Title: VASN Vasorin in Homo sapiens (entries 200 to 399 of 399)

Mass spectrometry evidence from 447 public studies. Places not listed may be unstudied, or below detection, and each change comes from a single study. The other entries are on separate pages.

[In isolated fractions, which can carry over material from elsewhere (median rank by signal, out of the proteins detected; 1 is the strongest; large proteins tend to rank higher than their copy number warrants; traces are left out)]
  cerebrospinal fluid, bead-enriched fraction  rank 180 of 880 (1 study)
  PANC-1 cells, culture medium  rank 250 of 1400 (2 studies, 65 to 430)
  MRC-5 cells, extracellular vesicles  rank 200 of 830 (1 study)
  primary NK cells, extracellular vesicles  rank 290 of 1700 (1 study)
  fibroblasts, mitochondria  rank 340 of 2300 (1 study)
  blood, depleted of abundant proteins  rank 190 of 710 (1 study)
  cerebrospinal fluid, depleted of abundant proteins  rank 280 of 1400 (2 studies, 200 to 360)
  blood plasma, perchloric acid-soluble fraction  rank 200 of 660 (1 study)
  HCC4006 cells, culture medium  rank 220 of 850 (1 study)
  mesenchymal stem cells, culture medium  rank 250 of 950 (1 study)
  fibroblasts, culture medium  rank 250 of 970 (2 studies, 160 to 340)
  1411H cells, culture medium  rank 280 of 990 (1 study)
  pancreatic stellate cells, culture medium  rank 410 of 2100 (1 study)
  adipocytes, culture medium  rank 370 of 1600 (1 study)
  HepG2 cells, culture medium  rank 320 of 1100 (1 study)
  MRC-5 cells, membranes  rank 500 of 2800 (1 study)
  MDA-MB-468 cells, culture medium  rank 480 of 2400 (1 study)
  IMR-90 cells, soluble fraction  rank 870 of 7100 (1 study)
  HS-5 cells, culture medium  rank 460 of 1900 (1 study)
  retinal pigment epithelium, mitochondria-enriched fraction  rank 690 of 4100 (1 study)
  A549 cells, culture medium  rank 600 of 2900 (2 studies, 360 to 840)
  JEG-3 cells, extracellular vesicles (Homo sapiens with Zika virus)  rank 450 of 1600 (1 study)
  MDA-MB-231 cells, culture medium  rank 550 of 2300 (2 studies, 330 to 780)
  fibroblasts, mitochondria-enriched membranes  rank 640 of 3100 (1 study)
  SK-N-AS cells, plasma membrane  rank 770 of 4400 (1 study)
  vascular smooth muscle cells, extracellular vesicles  rank 730 of 3900 (1 study)
  JEG-3 cells, extracellular vesicles  rank 480 of 1600 (1 study)
  ARPE-19 cells, early endosomes  rank 600 of 2600 (1 study)
  cancer-associated fibroblasts, culture medium  rank 920 of 4100 (1 study)
  colorectal cancer organoids, culture medium  rank 930 of 3700 (1 study)
  myoblasts, membranes  rank 880 of 3000 (1 study)
  engineered vascular tissue, soluble extract  rank 1600 of 8100 (1 study)
  foreskin fibroblasts, cytoplasm  rank 1400 of 5900 (1 study)
  NBL-S cells, plasma membrane  rank 1300 of 4800 (1 study)
  Huh7 cells, cytoplasm  rank 1700 of 5700 (1 study)
  fibroblasts, organelles  rank 1900 of 6700 (1 study)

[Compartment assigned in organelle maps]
  plasma membrane  HFFF2 cells, fibroblasts, U2OS cells, SGBS preadipocytes

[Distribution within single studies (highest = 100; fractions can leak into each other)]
  autonomic ganglia cancer cell lines 100, central nervous system cancer cell lines 52, bone cancer cell lines 33, liver cancer cell lines 29, down to haematopoietic and lymphoid cancer cell lines 7
  SK-BR-3 cells 100, HCC1187 cells 81, LCC2 cells 57, HCC70 cells 44, down to HCC1937 cells 34
  MDA-MB-157 cells 100, HCC38 cells 68, BT-20 cells 58, MCF7 cells 38, down to SUM149PT cells 27
  MDA-MB-453 cells 100, SUM185PE cells 90, HCC1937 cells 71, MDA-MB-468 cells 64, down to HCC1599 cells 46
  hepatic stellate cells 100, liver sinusoidal endothelial cells 8
  foreskin fibroblasts 100, embryoid bodies 12, induced pluripotent stem cells 8
  foreskin fibroblasts 100, embryoid bodies 33, embryonic stem cells 27
  foreskin fibroblasts 100, embryoid bodies 45, embryonic stem cells 36
  dermal fibroblasts culture medium 100, adipose-derived mesenchymal stromal cells culture medium 66, dermal fibroblasts extracellular vesicles 4, adipose-derived mesenchymal stromal cells extracellular vesicles 3
  RPE1 cells 100, U2OS cells 30, HCT116 cells 7, HEK293T cells 4
  SNU-387 cells 100, SNU-182 cells 71, HLF cells 44, HepG2 cells 32, down to PH5CH hepatocytes 15
  cancer-associated fibroblasts culture medium 100, colorectal cancer cell lines culture medium 35, lung cancer cell lines culture medium 29, pancreatic cancer cell lines culture medium 27
  SNU-387 cells 100, SNU-182 cells 71, HLF cells 44, HepG2 cells 32, down to PH5CM-LTb1 cells 14
  NCI-H1437 cells culture medium 100, NCI-H1975 cells culture medium 22, NCI-H23 cells culture medium 3
  GIN28 cells membranes 100, GIN31 cells membranes 28, GIN8 cells membranes 12
  KURAMOCHI cells 100, A2780 cells 30, CaOV3 cells 20, OVSAHO cells 19, down to NIH:OVCAR-3 cells 11
  fractions of MDA-MB-231 cells: blebbisomes 100, small extracellular vesicles 100, large extracellular vesicles 73, motile vesicles 42

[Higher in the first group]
  human 1BR3-hTERT immortalized fibroblasts; 6 Gy irradiation (48 h) vs untreated, in PBRM1 knockout cells: 1.4-fold (n=2)
  human A431 epidermoid carcinoma cells; gefitinib (48 h) vs untreated, both with control siRNA: 1.5-fold (n=3)
  serum from mothers in a mother-infant cohort; 3 months postpartum vs third trimester of pregnancy: 1.9-fold (n=22)
  brain tissue from human donors; c9+FTLD-TDP vs healthy control: 2-fold (n=10)
  human Calu-3 lung adenocarcinoma cells; ancestral SARS-CoV-2 (7 days) vs not infected: 1.3-fold (n=3)
  human Calu-3 lung adenocarcinoma cells; alpha variant SARS-CoV-2 (7 days) vs not infected: 1.4-fold (n=3)
  primary human intrahepatic cholangiocytes grown in culture; 3 µM Compound X (18 h) vs DMSO vehicle: 1.6-fold (n=3)
  conditioned basal media from primary human coronary artery smooth muscle cells; wild-type anastellin (30 µM, 24 h) vs untreated: 2.5-fold (n=3)
  conditioned basal media from primary human coronary artery smooth muscle cells; L37AY40A mutant anastellin (30 µM, 24 h) vs untreated: 2.1-fold (n=3)
  cultured human cells; FBL knockdown vs scrambled control, 96 h: 1.4-fold (n=3)
  secreted proteins in conditioned medium of cultured human cells; STM METTL3 inhibitor vs DMSO: 1.6-fold (n=4)
  extracellular matrix purified from cultured human dermal fibroblasts with inducible shRNA, treated with sorbitol; doxycycline-induced anti-PRSS35 shRNA vs anti-PRSS35 shRNA without doxycycline (DMSO): 1.8-fold (n=3)
  human HCCLM3 hepatocellular carcinoma cells; TGFB1 (10 ng/mL, 48 h) vs untreated: quantified only in TGFB1 (n=3)
  human HCT-116 colon cancer cells; CB039 (24 h) vs DMSO: 1.6-fold (n=4)
  human HT-1080 fibrosarcoma cells; elesclomol with CuCl2 vs vehicle (DMSO): 2-fold (n=3)
  human HT-1080 fibrosarcoma cells; RSL3 vs vehicle (DMSO): 1.9-fold (n=3)
  H9 human embryonic stem cells differentiating into induced neurons by NGN2 induction; day 1 vs day 0 of neuronal differentiation: 4.1-fold (n=2)
  H9 human embryonic stem cells differentiating into induced neurons by NGN2 induction; day 2 vs day 0 of neuronal differentiation: 2.5-fold (n=2)
  human NGN3-inducible iPSC-derived neurons (NGN3m line) differentiated in culture; day 1 vs day 0 of doxycycline-induced NGN3 differentiation: quantified only in Day 1 (n=3)
  human Ff-I01 iPSCs differentiated into hepatocyte-like cells in 2D culture; day 7 of differentiation vs day 0 iPSCs: 1.8-fold (n=3)
  human Ff-I01 iPSCs differentiated into hepatocyte-like cells in 2D culture; day 9 of differentiation vs day 0 iPSCs: 1.8-fold (n=3)
  human Ff-I01 iPSCs differentiated into hepatocyte-like cells in 2D culture; day 11 of differentiation vs day 0 iPSCs: 2.5-fold (n=3)
  human Ff-I01 iPSCs differentiated into hepatocyte-like cells in 2D culture; day 13 of differentiation vs day 0 iPSCs: 8.7-fold (n=3)
  human Ff-I01 iPSCs differentiated into hepatocyte-like cells in 2D culture; day 17 of differentiation vs day 0 iPSCs: 2.9-fold (n=2)
  lysosomes isolated by Lyso-IP from human K562 CRISPRi cells (total lysosomal extract); ATP6V1E1 knockdown vs non-targeting control: 3.1-fold (n=3)
  human KGN granulosa tumor cells; 50 µM forskolin (24 h) vs ethanol solvent control: 1.9-fold (n=3)
  fresh-frozen tumour tissue from patients with liver or bile duct cancers; hepatocellular carcinoma vs intrahepatic cholangiocarcinoma on normal liver: 2.2-fold (n=6)
  human MCF-7 breast cancer cells; FGF2 (24 h) vs control: quantified only in FGF2 24 h (n=3)
  human MCF-7 breast cancer cells; FGF4 (24 h) vs control: quantified only in FGF4 24 h (n=3)
  serum-free culture medium of human MDA-MB-231 breast cancer cells; palbociclib (7 days) vs DMSO: 1.6-fold (n=3)
  primary human myotubes differentiated in culture from skeletal muscle myoblasts in serum-free medium; day 10 vs day 1 of differentiation, with IGF1: 2.5-fold (n=4)
  conditioned medium of immortalized Duchenne muscular dystrophy human myotubes; TGFb1 (20 ng/ml, 5 h) vs untreated, both with control siRNA: 3.4-fold (n=3)
  conditioned medium of immortalized Duchenne muscular dystrophy human myotubes; TGFb1 (20 ng/ml, 5 h) vs untreated, both with SETDB1 knockdown: 2.7-fold (n=3)
  human NCI-H1975 lung carcinoma cells; TGF-beta (24 h) vs unstimulated: quantified only in H1975 TGF-beta (n=3)
  human OCI-Ly8 diffuse large B cell lymphoma cells; DOT1L inhibitor vs DMSO: 1.8-fold (n=4)
  human ReNcell neural stem cells differentiated into neurons; day 3 vs day 0 of neuronal induction, 2D culture: 2.9-fold (n=2)
  human ReNcell neural stem cells differentiated into neurons; day 8 vs day 0 of neuronal induction, 2D culture: 2.6-fold (n=2)
  human ReNcell neural stem cells differentiated into neurons; day 18 vs day 0 of neuronal induction, 2D culture: 2.2-fold (n=2)
  membrane protein fraction (Triton X-114 detergent phase) of human SHEP21N neuroblastoma cells; 50 nM IMP1088 for 18 h vs DMSO: 2-fold (n=3)
  human SH-SY5Y neuroblastoma cells; retinoic acid in 10% FBS for 6 days vs undifferentiated: 1.5-fold (n=3)
  human SH-SY5Y neuroblastoma cells; retinoic acid then retinoic acid plus TPA in 10% FBS for 6 days vs undifferentiated: 1.6-fold (n=3)
  human SH-SY5Y neuroblastoma cells; differentiation for 10 days vs undifferentiated, wild type: 2.3-fold (n=3)
  human SW620 colorectal adenocarcinoma cells; Pladienolide B (1.5 nM, 48 h) vs untreated: 1.5-fold (n=3)
  laser-microdissected grey matter of temporal cortex from human post-mortem brain; semantic dementia vs non-demented controls: 2.1-fold (n=22)
  human VCaP prostate cancer cells after 2 days in hormone-deprived medium; 1 nM R1881 for 28 h vs DMSO: 1.5-fold (n=3)
  tissue-engineered human veins; reconditioning with whole blood vs decellularized: 1.9-fold (n=15)

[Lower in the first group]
  human A549 lung epithelial cells; A. baumannii outer membrane vesicles (100 μg/ml, 3 h) vs PBS: 4.5-fold (n=5)
  conditioned medium of human adipocytes differentiated in culture from adipose-derived stem cells; HSL siRNA knockdown vs control GFP siRNA: 1.5-fold (n=8)
  adrenal gland tissue from children; adrenocortical tumour vs normal adrenal tissue: 2.5-fold (n=32)
  extracellular vesicles isolated from human amniotic fluid; term vs second trimester gestation: 3.3-fold (n=6)
  serum from infants in a mother-infant cohort; 12 months of age vs 3 months of age: 2.1-fold (n=22)
  surgically resected breast tissue from patients with triple-negative breast cancer; triple-negative breast tumor vs matched adjacent non-tumor tissue: 2.5-fold (n=9)
  cultured human cells (FamB set); Torin plus CK2 inhibitor vs Torin alone: 1.9-fold (n=4)
  conditioned medium of human H1299 leader subpopulation cells vs conditioned medium of human H1299 follower subpopulation cells; leader vs follower subpopulation: quantified only in Follower (n=4)
  human dermal fibroblasts; DTT vs untreated: 1.9-fold (n=3)
  human dermal fibroblasts; DTT vs no DTT, both with PDGF: 2.2-fold (n=3)
  adipocytes differentiated in culture from stromal vascular fraction cells of human subcutaneous adipose tissue; rosiglitazone vs solvent control: 2.2-fold (n=7)
  subcellular fractions of human fibroblast cells; Sendai virus infection vs uninfected: 1.5-fold (n=3)
  cytoplasmic fraction of primary human foreskin fibroblasts; HSV-1 RF (3 h) vs mock: 1.7-fold (n=3)
  human gingival fibroblasts cultured in vitro; HSV-1 infection 36 h vs 0 h: 1.6-fold (n=3)
  human HepG2 hepatoma cells; diclofenac plus interleukin-6 vs interleukin-6 alone: 1.7-fold (n=3)
  human HepG2 hepatoma cells; diclofenac vs DMSO vehicle: 1.8-fold (n=3)
  human HFF-1 foreskin fibroblasts; HCMV infection (48 h) vs mock, in wild-type cells: 1.6-fold (n=4)
  human HFF-1 foreskin fibroblasts; HCMV infection (72 h) vs mock, in wild-type cells: 2.2-fold (n=4)
  human HFF-1 foreskin fibroblasts; HCMV infection (48 h) vs mock, in ZAP knockout cells: 1.7-fold (n=4)
  human HFF-1 foreskin fibroblasts; HCMV infection (72 h) vs mock, in ZAP knockout cells: 2.2-fold (n=4)
  human HFF-1 foreskin fibroblast cells; monkeypox virus infection (24 h) vs mock infection (24 h): quantified only in mock 24 h (n=5)
  human HFFF-TERT fibroblasts; vaccinia virus 6 h vs 18 h mock: 1.3-fold (n=3)
  human HFFF-TERT fibroblasts; vaccinia virus 8 h vs 18 h mock: 1.4-fold (n=3)
  human HFFF-TERT fibroblasts, cell-surface glycoprotein enrichment; vaccinia virus infection (18 h) vs mock: 2.4-fold (n=2)
  human HFFF-TERT telomerase-immortalised foreskin fibroblasts; MVA infection (8 h) vs mock-infected: 2.3-fold (n=2)
  human HFFF-TERT telomerase-immortalised foreskin fibroblasts; MVA infection (12 h) vs mock-infected: 3.3-fold (n=2)
  human HFFF-TERT telomerase-immortalised foreskin fibroblasts; MVA infection (18 h) vs mock-infected: 2.9-fold (n=2)
  cell surface of human HF-TERT fibroblasts infected with HCMV for 72 h; HCMV lacking UL148D vs wild-type HCMV: 1.7-fold (n=2)
  cell surface of human HF-TERT fibroblasts infected with HCMV for 72 h; HCMV lacking UL148 and UL148D vs wild-type HCMV: 2.8-fold (n=2)
  human HMC3 microglial cells; narciclasine (24 h) vs DMSO: 2-fold (n=3)
  human IMR90 lung fibroblasts; 8 uM Bortezomib (4 h) vs untreated, senescent cells: 1.8-fold (n=4)
  H9 human embryonic stem cells differentiating into induced neurons by NGN2 induction; day 4 vs day 0 of neuronal differentiation: 1.3-fold (n=2)
  H9 human embryonic stem cells differentiating into induced neurons by NGN2 induction; day 6 vs day 0 of neuronal differentiation: 2.6-fold (n=2)
  H9 human embryonic stem cells differentiating into induced neurons by NGN2 induction; day 8 vs day 0 of neuronal differentiation: 3.2-fold (n=2)
  H9 human embryonic stem cells differentiating into induced neurons by NGN2 induction; day 10 vs day 0 of neuronal differentiation: 4.1-fold (n=2)
  H9 human embryonic stem cells differentiating into induced neurons by NGN2 induction; day 12 vs day 0 of neuronal differentiation: 6.8-fold (n=2)
  human induced pluripotent stem cells 201B7 vs human dermal fibroblasts HDF1388 in culture; iPSC 201B7 vs parental dermal fibroblasts: 40-fold (n=3)
  infrarenal abdominal aorta tissue from human adults; aneurysm tissue without thrombus vs control aorta: 2.4-fold (n=5)
  small extracellular vesicles from the supernatant of human iPSC-derived astrocytes; TNFα and IL-1β stimulation (14 days) vs unstimulated: 3.3-fold (n=5)
  human induced pluripotent stem cells differentiated into keratinocytes in culture; passage 0 vs day 17 of differentiation: quantified only in Day 17 (n=5)
  human KOLF2.1J iPSCs differentiated into neurons in culture; day 3 of neuronal differentiation vs undifferentiated iPSCs: 3.2-fold (n=5)
  human LNCaP cells grown in charcoal-stripped serum medium; 10 nM R1881 vs ethanol vehicle: 1.5-fold (n=3)
  early-stage non-small cell lung cancer tumours; large cell neuroendocrine carcinoma vs adenocarcinoma: 1.3-fold (n=10)
  human MCF7 breast cancer cells; long-term estrogen-deprived (LTED) vs parental, both serum-starved and unstimulated: 2.9-fold (n=3)
  human MCF7 breast cancer cells; tamoxifen-resistant (TAMR) vs parental, both serum-starved and unstimulated: quantified only in parental 0 min (n=3)
  human MCF7 breast cancer cells; long-term estrogen-deprived (LTED) cells in their own estrogen-free medium vs parental cells in normal medium: 2.9-fold (n=3)
  human MCF7 breast cancer cells; tamoxifen-resistant (TAMR) cells with 4-hydroxytamoxifen vs parental cells in normal medium: quantified only in parental (n=3)
  human MCF7 breast cancer cells; long-term estrogen deprivation vs parental regular medium: 2.9-fold (n=3)
  primary human myotubes differentiated in culture from skeletal muscle myoblasts in serum-free medium; day 10 vs day 1 of differentiation, without IGF1: quantified only in -IGF1 day 1 (n=4)
  human NCI-H660 cells; compound T (48 h) vs DMSO: 1.6-fold (n=3)
  human high-grade serous ovarian cancer cells; BCL2 inhibitor (72 h) vs DMSO: 2.2-fold (n=3)
  human PANC-1 pancreatic cancer cells; PRLX-93936 (500 nM, 10 h) vs DMSO: 2.2-fold (n=3)
  conditioned medium of human pancreatic stellate cells; crenolanib vs PDGFB: 2.2-fold (n=3)
  primary human hepatocytes in culture; diclofenac (6 h) vs untreated: quantified only in untreated (n=3)
  human induced pluripotent stem cell-derived retinal pigment epithelium monolayers; 12 h after enzymatic dissociation vs undissociated monolayer: 2.1-fold (n=3)
  human induced pluripotent stem cell-derived retinal pigment epithelium monolayers; 48 h after enzymatic dissociation vs undissociated monolayer: 1.5-fold (n=3)
  in vitro differentiated human SGBS adipocytes; rosiglitazone vs DMSO (8 days): 2-fold (n=3)
  in vitro differentiated human SGBS adipocytes; 10 µM TBBPA vs DMSO (8 days): 2.1-fold (n=4)
  human SH-SY5Y neuroblastoma cells; differentiated vs undifferentiated, wild type: 3.2-fold (n=3)
  urine of adult people; CKD stage 5 vs healthy controls: 7.5-fold (n=6)
  urine of adult people; CKD stage 5 vs CKD stage 1: 7-fold (n=9)
  urine of people in living kidney transplantation; recipients 4 weeks after transplantation vs donors before transplantation: 3.6-fold (n=23)
  human WPMY-1 prostate stromal cells; miR-141 overexpression vs scrambled control: 1.5-fold (n=3)

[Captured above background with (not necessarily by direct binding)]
  surface-biotinylated proteins from immortalized human astrocyte cell line; biotin-labelled surface pull-down vs no-biotin control: quantified only in Astro biotin (n=3)
  streptavidin pull-downs of surface proximity-biotinylated proteins from human BLM melanoma cells; anti-PD-L1 proximity biotinylation pull-down vs IgG1 isotype control: 4.6-fold (n=3)
  pull-downs with NeutrAvidin beads from lysates of human bone marrow stromal cells; sHA1 pull-down vs biotin alone: quantified only in sHA1 (n=5)
  pull-downs with NeutrAvidin beads from lysates of human bone marrow stromal cells; 6psHA pull-down vs biotin alone: quantified only in 6psHA (n=5)
  pull-downs with NeutrAvidin beads from lysates of human bone marrow stromal cells; ppsHA pull-down vs biotin alone: quantified only in ppsHA (n=5)
  StcE E447D mucin pull-downs from human Capan-2 pancreatic cancer cell lysate vs human Capan-2 pancreatic cancer cell lysate; StcE E447D pull-down vs unenriched lysate: 2400-fold (n=3)
  culture medium of human 293T cells; biotinylated glycoproteins vs non-biotinylated background, TECPR2 mutant cells: 3.3-fold (n=4)
  cell surface of human 293T cells; biotinylated glycoproteins vs non-biotinylated background, parental cells: 53-fold (n=4)
  cell surface of human 293T cells; biotinylated glycoproteins vs non-biotinylated background, TECPR2 mutant cells: 94-fold (n=4)
  streptavidin pull-downs from human HLF hepatocellular carcinoma cells expressing doxycycline-induced BirA-tagged proteins; BirA-alpha-catenin pull-down vs BirA empty vector: quantified only in BirA-CTNNA1 (n=3)
  streptavidin pull-downs of biotinylated proteins from human MRC-5/hTERT lung fibroblasts expressing TurboID fusions; TYK2-TurboID vs TurboID-GFP-NES, no IFN-α2: quantified only in TYK2 0 min (n=3)
  streptavidin pull-downs of biotinylated proteins from human MRC-5/hTERT lung fibroblasts expressing TurboID fusions; TYK2-TurboID vs TurboID-GFP-NES, both with IFN-α2 for 20 min: quantified only in TYK2 20 min (n=3)
  streptavidin pull-downs of biotinylated proteins from human MRC-5/hTERT lung fibroblasts expressing TurboID fusions; TYK2-TurboID vs TurboID-GFP-NES, both with IFN-α2 for 120 min: quantified only in TYK2 120 min (n=3)
  surface-biotinylated proteins from human NCH82 glioblastoma cells; biotin-labelled surface pull-down vs no-biotin control: quantified only in NCH82 biotin (n=3)
  StcE E447D mucin pull-downs from human OVCAR-3 ovarian cancer cell lysate vs human OVCAR-3 ovarian cancer cell lysate; StcE E447D pull-down vs unenriched lysate: 1400-fold (n=3)
  StcE E447D mucin pull-downs from human SK-BR-3 breast cancer cell lysate vs human SK-BR-3 breast cancer cell lysate; StcE E447D pull-down vs unenriched lysate: 2900-fold (n=3)
  surface-biotinylated proteins from human U-87 MG glioblastoma cells; biotin-labelled surface pull-down vs no-biotin control: quantified only in U87 biotin (n=3)
  streptavidin pull-downs from human U87MG glioma cells; surface-biotinylated capture vs control capture, normoxia: quantified only in Surface normoxia (n=3)
  streptavidin pull-downs from human U87MG glioma cells; surface-biotinylated capture vs control capture, hypoxia: quantified only in Surface hypoxia (n=3)

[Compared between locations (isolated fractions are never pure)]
  Homo sapiens culture medium; CAF secretome vs colorectal cancer cell secretome: 2.7-fold higher (n=9)
  Homo sapiens; cancer-associated fibroblasts vs cancer cell lines: 32-fold higher (n=3)
  Homo sapiens cerebrospinal fluid; extracellular vesicles vs input CSF: 2.2-fold lower (n=2, technical repeats)
  Homo sapiens; cultured fibroblasts vs cultured keratinocytes: quantified only in fibroblasts (n=5)
  laser-microdissected epithelial cells from human fallopian tube lesions and high-grade serous carcinoma; FOXJ1-positive vs FOXJ1-negative epithelium: 2.1-fold lower (n=25)
  Homo sapiens; fibroblasts vs iPSCs: 11-fold higher (n=3)
  Homo sapiens; foreskin fibroblasts vs H9 embryonic stem cells: 3.4-fold higher (n=3)
  Homo sapiens; foreskin fibroblasts vs HS980 embryonic stem cells: 2.7-fold higher (n=3)
  Homo sapiens foreskin fibroblasts; nuclear vs cytoplasmic fraction, mock-infected: 3.2-fold lower (n=3)
  Homo sapiens; HepG2 cells vs PH5CH hepatocytes: 2.2-fold higher (n=3)
  Homo sapiens; HLE cells vs PH5CH hepatocytes: 1.8-fold higher (n=3)
  Homo sapiens; KURAMOCHI vs OVSAHO cells: 5.3-fold higher (n=6)
  Homo sapiens; KURAMOCHI vs NIHOVCAR3 cells: 8.3-fold higher (n=6)
  Homo sapiens; KURAMOCHI vs CAOV3 cells: 4.8-fold higher (n=6)
  extracellular vesicles from human MDA-MB-231 breast cancer cells; MoVes vs small EVs: 2.3-fold lower (n=3)
  Homo sapiens; fibroblast-like synoviocytes vs mesenchymal stromal cells: 3.3-fold higher (n=5)

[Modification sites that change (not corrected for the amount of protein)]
  S649 phosphorylation (Q6EMK4): human cardiac myocytes (HCM) in culture; 10% serum (10 min) vs untreated: 12-fold lower (n=4)
  S665 phosphorylation (Q6EMK4): human PANC-1 pancreatic carcinoma cells; vvDD-IL2 vaccinia virus infection vs mock: 1.4-fold higher (n=4)